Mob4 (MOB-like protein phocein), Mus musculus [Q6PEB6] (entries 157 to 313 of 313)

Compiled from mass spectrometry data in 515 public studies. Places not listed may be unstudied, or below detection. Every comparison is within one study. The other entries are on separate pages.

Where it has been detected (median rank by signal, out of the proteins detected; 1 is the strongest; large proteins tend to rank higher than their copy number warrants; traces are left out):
- fibroblasts: rank 2700 of 6400 (2 studies, 2600 to 2700)
- blood myeloid cells: rank 2600 of 6000 (1 study)
- Neuro-2a cells: rank 2900 of 7200 (2 studies, 1100 to 4600)
- pre-B cells: rank 1800 of 3000 (2 studies, 1800 to 1900)
- brown adipose tissue: rank 2500 of 5600 (6 studies, 2200 to 3200)
- primary myoblasts: rank 2400 of 5000 (2 studies, 2300 to 2500)
- saliva: rank 1800 of 2700 (1 study)
- blood basophils: rank 2100 of 3700 (1 study)
- subcutaneous white adipose tissue: rank 2700 of 6100 (3 studies, 2300 to 4000)
- bone marrow-derived dendritic cells: rank 1900 of 3200 (1 study)
- neocortex: rank 2500 of 5100 (1 study)
- mast cells: rank 2800 of 6600 (1 study)
- mesangial cells: rank 2100 of 3500 (1 study)
- peritoneal exudate cells: rank 2400 of 4700 (1 study)
- Hoxb8-derived neutrophils: rank 2200 of 3900 (1 study)
- Paneth cells: rank 2400 of 4600 (1 study)
- heart left ventricle: rank 2300 of 4200 (3 studies, 910 to 2600)
- reprogrammed hepatocytes: rank 2200 of 3800 (1 study)
- lens: rank 1900 of 3100 (2 studies, 1900 to 2000)
- N9 microglia: rank 2800 of 6300 (1 study)
- embryonic stem cells: rank 2700 of 5700 (16 studies, middle half 2100 to 3100)
- embryo head: rank 3000 of 7400 (1 study)
- Y1 cells: rank 2100 of 3400 (1 study)
- MIN6 cells: rank 3200 of 8300 (1 study)
- cultured microglia: rank 3000 of 7000 (1 study)
- left atrium: rank 2600 of 5300 (2 studies, 2500 to 2800)
- lymph node fibroblastic reticular cells: rank 1900 of 2800 (1 study)
- colon epithelium (Mus musculus with Citrobacter rodentium): rank 2900 of 6300 (1 study)
- Th2 cells: rank 3100 of 7200 (2 studies, 3000 to 3200)
- circle of Willis: rank 2300 of 4000 (1 study)
- Paneth cells (Mus musculus with Salmonella enterica): rank 2500 of 4600 (1 study)
- cardiomyocytes: rank 2800 of 5800 (2 studies, 2600 to 3000)
- gastric epithelial cells: rank 2500 of 4400 (1 study)
- glomerulus: rank 2400 of 4200 (3 studies, 2000 to 2500)
- prefrontal cortex: rank 2800 of 5600 (4 studies, 1800 to 3900)
- gastruloids: rank 2800 of 5500 (1 study)
- cytotoxic T cells: rank 3000 of 6600 (5 studies, 2200 to 3300)
- hippocampal neurons: rank 3200 of 7300 (2 studies, 1800 to 4600)
- lung tumor: rank 2800 of 5500 (1 study)
- bone marrow pro/pre-B cells: rank 2400 of 4200 (1 study)
- right atrium: rank 2800 of 5500 (2 studies, 2700 to 2900)
- activated CD4+ T cells: rank 2600 of 4600 (2 studies, 2000 to 3100)
- activated B cells: rank 3400 of 7800 (2 studies, 3000 to 3700)
- MEF cells: rank 2700 of 5100 (1 study)
- microglia: rank 3000 of 6100 (8 studies, middle half 1900 to 3200)
- ileum: rank 3000 of 6100 (1 study)
- cecum: rank 2500 of 4200 (1 study)
- colon epithelial cells: rank 3000 of 5800 (4 studies, 1900 to 3300)
- pancreatic epithelial cells: rank 2900 of 5400 (1 study)
- distal colon: rank 3000 of 6000 (1 study)
- LM3 cells: rank 3000 of 5800 (1 study)
- back skin: rank 2400 of 3600 (1 study)
- Hepa 1-6 cells: rank 3100 of 6100 (2 studies, 1900 to 4300)
- skin fibroblasts: rank 2900 of 5400 (1 study)
- preosteoclasts: rank 2900 of 5600 (1 study)
- bone marrow monocytes: rank 2500 of 4100 (1 study)
- kidney tubules: rank 3200 of 6600 (1 study)
- liver: rank 3100 of 5800 (42 studies, middle half 2600 to 3600)
- blastocyst: rank 2900 of 5100 (2 studies, 2100 to 3600)
- pancreatic cancer cells: rank 3400 of 7100 (1 study)
- colon (Mus musculus with Citrobacter rodentium): rank 2800 of 4700 (1 study)
- sublingual gland: rank 2500 of 3900 (1 study)
- spermatocytes: rank 3400 of 7000 (1 study)
- round spermatids: rank 3200 of 6100 (2 studies, 2400 to 4000)
- J774A.1 cells: rank 3200 of 5900 (1 study)
- RAW264.7 cells: rank 3000 of 5300 (3 studies, 2800 to 3900)
- hematopoietic progenitor cells: rank 3400 of 6600 (1 study)
- frontal cortex: rank 3100 of 5400 (2 studies, 2900 to 3300)
- proximal colon: rank 3200 of 5900 (1 study)
- LLC cells: rank 3100 of 5500 (1 study)
- macrophages: rank 3100 of 5500 (2 studies, 3100 to 3200)
- cortical GFP-negative cells: rank 2900 of 4700 (1 study)
- lung fibroblasts: rank 3700 of 7100 (1 study)
- lymph node T cells: rank 3600 of 7000 (1 study)
- pluripotent stem cells: rank 3700 of 7000 (1 study)
- cultured hippocampal neurons: rank 3000 of 4400 (1 study)
- pancreatic cancer organoids: rank 3200 of 5100 (1 study)
- Ba/F3 cells: rank 3400 of 5700 (1 study)
- BMA3.1A7 cells: rank 3500 of 5500 (1 study)
- activated splenocytes: rank 3300 of 5000 (1 study)
- Hoxb8 progenitor cells: rank 3200 of 4800 (1 study)
- pelvis: rank 3700 of 6100 (1 study)
- bone marrow: rank 3800 of 6200 (3 studies, 1200 to 4100)
- gonadal adipose tissue: rank 3900 of 6400 (1 study)
- bone marrow inflammatory monocytes: rank 4100 of 6700 (1 study)
- CGR8 cells: rank 4000 of 6000 (1 study)
- spermatogonia: rank 4400 of 7300 (1 study)
- large intestine: rank 5100 of 7300 (1 study)

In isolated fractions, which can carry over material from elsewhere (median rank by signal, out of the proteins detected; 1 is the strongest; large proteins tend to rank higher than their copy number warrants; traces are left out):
- cortical neuron neurites, neurites: rank 670 of 4500 (1 study)
- small intestinal epithelial cells, membranes: rank 830 of 6400 (1 study)
- lung, nuclear extract: rank 1200 of 7400 (1 study)
- striatum, synaptosomes: rank 1300 of 7800 (1 study)
- cortical neuron soma, soma: rank 1200 of 5800 (1 study)
- C2C12 cells, cytoplasm: rank 1300 of 6900 (1 study)
- small intestinal epithelial cells, cytosol: rank 1100 of 4900 (1 study)
- cerebral cortex, synaptosomes: rank 1500 of 8100 (1 study)
- hippocampus, cytosol: rank 1500 of 7800 (1 study)
- bone marrow, membranes: rank 1500 of 8500 (1 study)
- hippocampus, synaptosomes: rank 1400 of 6600 (2 studies, 1300 to 1500)
- mesothelial cells, membranes: rank 1300 of 6000 (1 study)
- cerebral cortex, cytosol: rank 1600 of 8200 (1 study)
- kidney, nuclear extract: rank 1600 of 7200 (1 study)
- bone marrow, cytoplasm: rank 1700 of 7300 (1 study)
- gonadal white adipocytes, culture medium: rank 1700 of 6900 (1 study)
- brain microvessels, microvascular fragments: rank 2100 of 9100 (1 study)

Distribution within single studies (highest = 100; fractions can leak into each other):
- late 2-cell embryo 100, late 1-cell embryo 98, 4-cell embryo 97, MII oocytes 93, down to blastocyst 49
- brain 100, liver 46, kidney 46
- brain 100, bone marrow 59, gonadal adipose tissue 47, lung 46, down to large intestine 36
- dorsal spinal cord 100, paw skin 10, dorsal root ganglion 5, sciatic nerve 4
- fractions of neural stem cells: cytosol 100, whole 89, nucleus 38
- fractions of 4T1 cells: large extracellular vesicles 100, 2800 g pellet 70, small extracellular vesicles 62, blebbisomes 55, down to motile vesicles 32

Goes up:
- cerebellar synaptosomes of postnatal day 14 mice | Cstb knockout vs wild type | 3.7-fold (n=5)
- EpCAM+ colonic epithelial cells sorted from distal colon of C57BL/6 mice | wild-type C. rodentium-attached cells (6 dpi) vs uninfected | 1.4-fold (n=3)
- EpCAM+ colonic epithelial cells sorted from distal colon of C57BL/6 mice | CRM12 C. rodentium-attached cells (6 dpi) vs uninfected | 1.5-fold (n=3)
- EpCAM+ colonic epithelial cells sorted from distal colon of C57BL/6 mice | C. rodentium-attached vs non-attached cells, CRM12 infection at 6 dpi | 1.3-fold (n=3)
- cultured mouse cells with mutant ZNG1 vs cultured mouse cells with wild-type ZNG1 | ZNG1 mutant vs wild type, both with Beng50 | 1.7-fold (n=4)
- neutrophils differentiated from mouse Hoxb8 cells for 4 days vs mouse Hoxb8 cell-derived progenitors, before differentiation | day 4 neutrophils vs day 0 progenitors, control cells | 2.3-fold (n=3)
- cytoplasmic fraction of livers from 3-month-old C57BL/6 mice | hepatocyte-specific Atg7 knockout vs control | 1.7-fold
- allograft tumors of mouse melanoma cells grown in C57BL/6 mice | Ndufs4 knockout vs non-targeting control | 1.3-fold (n=4)
- mouse NIH-3T3 fibroblasts | valinomycin vs vehicle | quantified only in Valinomycin (n=3)
- oocytes isolated from mouse ovaries | postnatal day 5 vs day 2 | 1.6-fold (n=6)
- testis of 11-month-old male mice | human aromatase overexpression (AROM+) vs wild type | 2.6-fold (n=3)

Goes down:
- primary B cells from mouse lymph nodes, activated in culture | LPS + IL-4 stimulation vs naive | 1.6-fold (n=3)
- primary B cells from mouse lymph nodes | activated vs naive | 1.7-fold (n=3)
- B cells purified from lymph nodes of adult C57BL/6 mice | anti-CD40 + IL-4 (40 h) vs naive | 1.9-fold (n=3)
- B cells purified from lymph nodes of adult C57BL/6 mice | anti-IgM (40 h) vs naive | 1.8-fold (n=3)
- B cells purified from lymph nodes of adult C57BL/6 mice | anti-IgM + anti-CD40 (40 h) vs naive | 1.9-fold (n=3)
- B cells purified from lymph nodes of adult C57BL/6 mice | anti-IgM + anti-CD40 + IL-4 (40 h) vs naive | 2.1-fold (n=3)
- B cells purified from lymph nodes of adult C57BL/6 mice | anti-IgM + IL-4 (40 h) vs naive | 1.9-fold (n=3)
- blastocysts from C57BL/6J female x PWK/PhJ male mice, cultured in vitro from 8-cell embryos vs full-grown oocytes of C57BL/6J female mice | blastocyst vs full-grown oocyte | 1.8-fold (n=2)
- CD8 T cells sorted from lymph nodes of P14 TCR-transgenic mice after in vitro peptide stimulation | PD184352 (2 uM) vs no inhibitor, both GP33-stimulated for 24 h | 2.1-fold (n=3)
- CD8+ T cells from wild-type mice | CD3/CD28 stimulation for 48 h vs not stimulated, Foxk1 knockout | 2.1-fold (n=4)
- mouse embryonic fibroblasts and early iPSC colonies during reprogramming with Yamanaka factors | day 3 vs day 0 of reprogramming, wild-type | 1.7-fold (n=3)
- immortalized bone-marrow-derived macrophages from mice | Pam3CSK4 (100 ng/mL, 6 h) vs untreated | 7.6-fold (n=3)
- immortalized bone-marrow-derived macrophages from mice | Pam3CSK4 priming then transfected Kdo2-lipid A vs untreated | 6-fold (n=3)
- oocyte-like cells (mini-oocytes) induced in culture from mouse embryonic stem cells vs fully grown oocytes collected from ovaries of mice | 4F mini-oocytes (day 21) vs in vivo fully grown oocytes | 2.1-fold (n=3)
- naive CD4+ T cells purified from spleens of mice | 24 h activation with anti-CD3/CD28 vs resting, young mice | 2-fold (n=3)
- synaptic membrane fraction from striatum of mice | glutamatergic neuron-specific Fbxo7 knockout vs wild type | 1.9-fold (n=3)

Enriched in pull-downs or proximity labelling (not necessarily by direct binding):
- pull-downs with recombinant human FLNc domains from lysates of differentiated mouse C2 myotubes | FLNc d18-21 pull-down vs FLNc d1-3 pull-down | quantified only in FLNc d18-21 bait (n=5)
- pull-downs with biotinylated peptides from sciatic nerve axoplasm of mice | R3 peptide pull-down vs A3 control peptide pull-down | quantified only in R3 peptide (n=3)
- pull-downs with biotinylated peptides from sciatic nerve axoplasm of mice | R4 peptide pull-down vs N4 control peptide pull-down | quantified only in R4 peptide (n=3)
- immunoprecipitates from nuclear extracts of mouse testis | anti-PRDM9 antibody IP vs rabbit serum mock IP | quantified only in anti-PRDM9 IP (n=3)

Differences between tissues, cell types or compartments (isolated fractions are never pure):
- extracellular vesicles from mouse 4T1 breast cancer cells | MoVes vs small EVs | 1.7-fold lower (n=3)
- extracellular vesicles from mouse 4T1 breast cancer cells | MoVes vs large EVs | 3.6-fold lower (n=3)
- Mus musculus | brain capillary fraction vs whole brain lysate | 2.2-fold lower (n=4)
- Mus musculus | isolated brain endothelial cells vs full brain tissue | 1.8-fold lower (n=4)
- Mus musculus | dorsal spinal cord vs dorsal root ganglia | 21-fold higher (n=6)
- Mus musculus | kidney vs brain | 2.2-fold lower (n=2)
- Mus musculus nuclear extract | kidney vs liver, ZT4 | 2.5-fold higher (n=3)
- Mus musculus | liver vs brain | 2.2-fold lower (n=2)
- Mus musculus nuclear extract | lung vs liver, ZT7 | 2.6-fold higher (n=3)
- Mus musculus nuclear extract | lung vs liver, ZT10 | 2.5-fold higher (n=3)
- mouse neural stem cells | nucleus vs whole cell input | 2.3-fold lower (n=4)
- mouse neural stem cells | nucleus vs cytosol | 2.7-fold lower (n=4)
- Mus musculus | preCFU-E vs preMegE, both wild type | 1.7-fold lower (n=3)
- Mus musculus | thymus vs spleen | 1.8-fold lower (n=3)

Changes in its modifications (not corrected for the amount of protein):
- Y141 phosphotyrosine (Q6PEB6): mouse NMuMG mammary epithelial cells stably expressing the indicated construct | Fgfr2 lacking exon 18 vs full-length Fgfr2 | 13-fold lower (n=3)